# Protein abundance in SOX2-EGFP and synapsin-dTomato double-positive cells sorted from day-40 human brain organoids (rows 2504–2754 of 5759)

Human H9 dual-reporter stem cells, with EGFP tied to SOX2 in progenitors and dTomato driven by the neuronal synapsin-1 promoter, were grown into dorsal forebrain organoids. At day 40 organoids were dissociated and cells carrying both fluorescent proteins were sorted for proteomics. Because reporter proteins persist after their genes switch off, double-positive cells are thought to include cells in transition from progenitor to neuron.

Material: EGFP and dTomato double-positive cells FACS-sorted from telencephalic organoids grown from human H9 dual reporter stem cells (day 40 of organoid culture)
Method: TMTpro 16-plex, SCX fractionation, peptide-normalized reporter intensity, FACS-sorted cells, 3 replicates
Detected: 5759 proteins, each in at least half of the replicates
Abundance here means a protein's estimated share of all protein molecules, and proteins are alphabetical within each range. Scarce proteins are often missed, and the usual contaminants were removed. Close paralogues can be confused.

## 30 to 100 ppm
ACTR1B Beta-centractin
AGPS Alkyldihydroxyacetonephosphate synthase, peroxisomal
AIDA Axin interactor, dorsalization-associated protein
AKT3 RAC-gamma serine/threonine-protein kinase
ALDH16A1 Aldehyde dehydrogenase family 16 member A1
AMPH Amphiphysin
ANXA2 Annexin A2
ARB2A Cotranscriptional regulator ARB2A
ARFGAP1 ADP-ribosylation factor GTPase-activating protein 1
ARID1B AT-rich interactive domain-containing protein 1B
ARL1 ADP-ribosylation factor-like protein 1
ARL6 ADP-ribosylation factor-like protein 6
ARRB2 Beta-arrestin-2
ATAD3A ATPase family AAA domain-containing protein 3A
BAG6 Large proline-rich protein BAG6
BCAT1 Branched-chain-amino-acid aminotransferase, cytosolic
BCKDHB 2-oxoisovalerate dehydrogenase subunit beta, mitochondrial
BCS1L Mitochondrial chaperone BCS1
BORCS5 BLOC-1-related complex subunit 5
BRD7 Bromodomain-containing protein 7
C1orf50 Uncharacterized protein C1orf50
C1orf52 UPF0690 protein C1orf52
C5orf24 UPF0461 protein C5orf24
C8orf82 UPF0598 protein C8orf82
CADPS Calcium-dependent secretion activator 1
CAMK1D Calcium/calmodulin-dependent protein kinase type 1D
CAMK4 Calcium/calmodulin-dependent protein kinase type IV
CASP6 Caspase-6
CAT Catalase
CBX2 Chromobox protein homolog 2
CCDC25 Coiled-coil domain-containing protein 25
CCDC91 Coiled-coil domain-containing protein 91
CCDC93 Coiled-coil domain-containing protein 93
CCZ1 Vacuolar fusion protein CCZ1 homolog
CDK9 Cyclin-dependent kinase 9
CENPB Major centromere autoantigen B
CHMP3 Charged multivesicular body protein 3
CHMP7 Charged multivesicular body protein 7
CHURC1 Protein Churchill
CIAO1 Probable cytosolic iron-sulfur protein assembly protein CIAO1
CLPB Mitochondrial disaggregase
CLPX ATP-dependent clpX-like chaperone, mitochondrial
COA4 Cytochrome c oxidase assembly factor 4 homolog, mitochondrial
COMMD1 COMM domain-containing protein 1
CPNE2 Copine-2
CSTF2 Cleavage stimulation factor subunit 2
CTH Cystathionine gamma-lyase
CTIF CBP80/20-dependent translation initiation factor
CTTNBP2NL CTTNBP2 N-terminal-like protein
CYP51A1 Lanosterol 14-alpha demethylase
DIAPH1 Protein diaphanous homolog 1
DNMT3A DNA (cytosine-5)-methyltransferase 3A
DPP7 Dipeptidyl peptidase 2
DUT Deoxyuridine 5'-triphosphate nucleotidohydrolase, mitochondrial
ECI2 Enoyl-CoA delta isomerase 2
EEFSEC Selenocysteine-specific elongation factor
EHMT1 Histone-lysine N-methyltransferase EHMT1
ELMOD2 ELMO domain-containing protein 2
EMC4 ER membrane protein complex subunit 4
EML4 Echinoderm microtubule-associated protein-like 4
EMX1 Homeobox protein EMX1
ERI3 ERI1 exoribonuclease 3
EXOC3 Exocyst complex component 3
EXOSC10 Exosome complex component 10
EXOSC3 Exosome complex component RRP40
FADS1 Acyl-CoA (8-3)-desaturase
FAM177A1 Protein FAM177A1
FAM3C Protein FAM3C
FAM50A Protein FAM50A
FBLL1 RNA 2'-O-methyltransferase FBLL1
FLNB Filamin-B
FOXK1 Forkhead box protein K1
FOXK2 Forkhead box protein K2
FUNDC2 FUN14 domain-containing protein 2
GABPB1 GA-binding protein subunit beta-1
GALNS N-acetylgalactosamine-6-sulfatase
GLTP Glycolipid transfer protein
GMDS GDP-mannose 4,6 dehydratase
GMPR2 GMP reductase 2
GNA13 Guanine nucleotide-binding protein subunit alpha-13
GNB2 Guanine nucleotide-binding protein G(I)/G(S)/G(T) subunit beta-2
GPALPP1 GPALPP motifs-containing protein 1
GPKOW G-patch domain and KOW motifs-containing protein
GPS2 G protein pathway suppressor 2
GTF2E1 General transcription factor IIE subunit 1
GTF3C1 General transcription factor 3C polypeptide 1
GTF3C5 General transcription factor 3C polypeptide 5
GYS1 Glycogen [starch] synthase, muscle
HMGCL Hydroxymethylglutaryl-CoA lyase, mitochondrial
HOMER3 Homer protein homolog 3
HSD17B7 3-keto-steroid reductase/17-beta-hydroxysteroid dehydrogenase 7
HSDL2 Hydroxysteroid dehydrogenase-like protein 2
IQGAP1 Ras GTPase-activating-like protein IQGAP1
IRF2BP1 Interferon regulatory factor 2-binding protein 1
ISLR2 Immunoglobulin superfamily containing leucine-rich repeat protein 2
ITSN1 Intersectin-1
IWS1 Protein IWS1 homolog
KGD4 Alpha-ketoglutarate dehydrogenase component 4
KIF3A Kinesin-like protein KIF3A
KIN DNA/RNA-binding protein KIN17
LDAH Lipid droplet-associated hydrolase
LEMD3 Inner nuclear membrane protein Man1
LGALS3 Galectin-3
LIMA1 LIM domain and actin-binding protein 1
LMAN2L VIP36-like protein
LRRC57 Leucine-rich repeat-containing protein 57
M6PR Cation-dependent mannose-6-phosphate receptor
MAD2L1 Mitotic spindle assembly checkpoint protein MAD2A
MANBAL Protein MANBAL
MCCC1 Methylcrotonoyl-CoA carboxylase subunit alpha, mitochondrial
MEN1 Menin
METTL3 N(6)-adenosine-methyltransferase catalytic subunit METTL3
MEX3A RNA-binding protein MEX3A
MFN2 Mitofusin-2
MLF2 Myeloid leukemia factor 2
MMAB Corrinoid adenosyltransferase MMAB
MPG DNA-3-methyladenine glycosylase
MPHOSPH10 U3 small nucleolar ribonucleoprotein protein MPP10
MPPED2 Metallophosphoesterase MPPED2
MRGBP MRG/MORF4L-binding protein
MRPL17 Large ribosomal subunit protein bL17m
MRPL48 Large ribosomal subunit protein mL48
MRPS18B Small ribosomal subunit protein mS40
MRPS28 Small ribosomal subunit protein bS1m
MRPS5 Small ribosomal subunit protein uS5m
MYBBP1A Myb-binding protein 1A
NAA35 N-alpha-acetyltransferase 35, NatC auxiliary subunit
NAXD ATP-dependent (S)-NAD(P)H-hydrate dehydratase
NCK1 SH2/SH3 adapter protein NCK1
NCLN BOS complex subunit NCLN
NDUFAF1 Complex I intermediate-associated protein 30, mitochondrial
NDUFB11 NADH dehydrogenase [ubiquinone] 1 beta subcomplex subunit 11, mitochondrial
NEIL2 Endonuclease 8-like 2
NELFCD Negative elongation factor C/D
NENF Neudesin
NHERF1 Na(+)/H(+) exchange regulatory cofactor NHE-RF1
NME3 Nucleoside diphosphate kinase 3
NOL4L Nucleolar protein 4-like
NPM3 Nucleoplasmin-3
NR2C2 Nuclear receptor subfamily 2 group C member 2
NRM Nurim
NSG2 Neuronal vesicle trafficking-associated protein 2
NUBP1 Cytosolic Fe-S cluster assembly factor NUBP1
NUP210 Nuclear pore membrane glycoprotein 210
NUP85 Nuclear pore complex protein Nup85
PACS1 Phosphofurin acidic cluster sorting protein 1
PCGF2 Polycomb group RING finger protein 2
PCLAF PCNA-associated factor
PCYT1A Choline-phosphate cytidylyltransferase A
PDCD10 Programmed cell death protein 10
PDCD4 Programmed cell death protein 4
PDK1 [Pyruvate dehydrogenase (acetyl-transferring)] kinase isozyme 1, mitochondrial
PHAX Phosphorylated adapter RNA export protein
PHF21B PHD finger protein 21B
PIGK GPI-anchor transamidase
PIGS GPI-anchor transamidase component PIGS
PIP4K2A Phosphatidylinositol 5-phosphate 4-kinase type-2 alpha
PITPNC1 Cytoplasmic phosphatidylinositol transfer protein 1
PMM2 Phosphomannomutase 2
POGLUT1 Protein O-glucosyltransferase 1
POLR1C DNA-directed RNA polymerases I and III subunit RPAC1
PON2 Serum paraoxonase/arylesterase 2
PPP1R18 Phostensin
PPP4R3A Serine/threonine-protein phosphatase 4 regulatory subunit 3A
PPP6R3 Serine/threonine-protein phosphatase 6 regulatory subunit 3
PREPL Prolyl endopeptidase-like
PRRC2C Protein PRRC2C
PRUNE1 Exopolyphosphatase PRUNE1
PSMG1 Proteasome assembly chaperone 1
PTCD3 Small ribosomal subunit protein mS39
PTPN23 Tyrosine-protein phosphatase non-receptor type 23
PXN Paxillin
RAB3GAP1 Rab3 GTPase-activating protein catalytic subunit
RAB4A Ras-related protein Rab-4A
RABGGTA Geranylgeranyl transferase type-2 subunit alpha
RANBP2 E3 SUMO-protein ligase RanBP2
RAP1B Ras-related protein Rap-1b
RBM15 RNA-binding protein 15
RBM27 RNA-binding protein 27
RBSN Rabenosyn-5
RDH14 Retinol dehydrogenase 14
RFC2 Replication factor C subunit 2
RIMOC1 RAB7A-interacting MON1-CCZ1 complex subunit 1
RNF40 E3 ubiquitin-protein ligase BRE1B
RPL26L1 Ribosomal protein uL24-like
RPP25 Ribonuclease P protein subunit p25
RRAGC Ras-related GTP-binding protein C
RRP8 Ribosomal RNA-processing protein 8
RSBN1 Lysine-specific demethylase 9
RWDD1 RWD domain-containing protein 1
RWDD4 RWD domain-containing protein 4
S100A13 Protein S100-A13
SAAL1 Protein SAAL1
SAP130 Histone deacetylase complex subunit SAP130
SCAF1 Splicing factor, arginine/serine-rich 19
SCYL1 N-terminal kinase-like protein
SDF2 Stromal cell-derived factor 2
SEC11C Signal peptidase complex catalytic subunit SEC11C
SELENBP1 Methanethiol oxidase
SERPINB6 Serpin B6
SERPINI1 Neuroserpin
SH3GLB1 Endophilin-B1
SLC25A10 Mitochondrial dicarboxylate carrier
SLC4A1AP Kanadaptin
SMC4 Structural maintenance of chromosomes protein 4
SNAPIN SNARE-associated protein Snapin
SORT1 Sortilin
SOX3 Transcription factor SOX-3
SP1 Transcription factor Sp1
SPECC1L Cytospin-A
SPTLC1 Serine palmitoyltransferase 1
STAT1 Signal transducer and activator of transcription 1-alpha/beta
STK39 STE20/SPS1-related proline-alanine-rich protein kinase
STRN3 Striatin-3
SUN1 SUN domain-containing protein 1
SUPV3L1 ATP-dependent RNA helicase SUPV3L1, mitochondrial
TBC1D17 TBC1 domain family member 17
TBCE Tubulin-specific chaperone E
TBL2 Transducin beta-like protein 2
TCAF1 TRPM8 channel-associated factor 1
TCF25 Ribosome quality control complex subunit TCF25
TIMM10B Mitochondrial import inner membrane translocase subunit Tim10 B
TKFC Triokinase/FMN cyclase
TLE5 TLE family member 5
TM7SF2 Delta(14)-sterol reductase TM7SF2
TMEM201 Transmembrane protein 201
TNPO2 Transportin-2
TPM1 Tropomyosin alpha-1 chain
TPRKB EKC/KEOPS complex subunit TPRKB
TRAPPC2L Trafficking protein particle complex subunit 2-like protein
TRMT5 tRNA (guanine(37)-N(1))-methyltransferase
TRMT6 tRNA (adenine(58)-N(1))-methyltransferase non-catalytic subunit TRM6
TSPAN6 Tetraspanin-6
TSTD1 Thiosulfate:glutathione sulfurtransferase
TTC5 Tetratricopeptide repeat protein 5
UBE4A Ubiquitin conjugation factor E4 A
UNK RING finger protein unkempt homolog
USF2 Upstream stimulatory factor 2
USP22 Ubiquitin carboxyl-terminal hydrolase 22
USP48 Ubiquitin carboxyl-terminal hydrolase 48
VANGL2 Vang-like protein 2
VEZT Vezatin
VPS33A Vacuolar protein sorting-associated protein 33A
VPS36 Vacuolar protein-sorting-associated protein 36
VPS4B Vacuolar protein sorting-associated protein 4B
XPOT Exportin-T
YJU2 Splicing factor YJU2
ZC3H4 Zinc finger CCCH domain-containing protein 4
ZMYM3 Zinc finger MYM-type protein 3
ZNF148 Zinc finger protein 148
ZNF512B Zinc finger protein 512B